Title: Os07g0495900 Os07g0495900 protein in Oryza sativa [Q0D6B1]

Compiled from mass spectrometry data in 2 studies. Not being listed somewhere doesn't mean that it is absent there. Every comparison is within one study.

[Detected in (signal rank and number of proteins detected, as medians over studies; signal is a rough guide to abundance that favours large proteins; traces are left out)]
* shoot — #1600 of 4300 (1 study)
* shoot (Oryza sativa with Rhizoctonia solani) — #1700 of 4300 (1 study)
* seedling — #2600 of 4200 (1 study)